# Homo sapiens MFRP (Membrane frizzled-related protein)

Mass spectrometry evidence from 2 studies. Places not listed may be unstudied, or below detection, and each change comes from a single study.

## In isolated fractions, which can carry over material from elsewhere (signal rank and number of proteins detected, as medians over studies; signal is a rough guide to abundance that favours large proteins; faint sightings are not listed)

retinal pigment epithelium, mitochondria-enriched fraction — no. 570 of 4100 (1 study)

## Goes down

12 h after enzymatic dissociation vs undissociated monolayer [human induced pluripotent stem cell-derived retinal pigment epithelium monolayers]: 1.4-fold (n=3)
48 h after enzymatic dissociation vs undissociated monolayer [human induced pluripotent stem cell-derived retinal pigment epithelium monolayers]: 1.7-fold (n=3)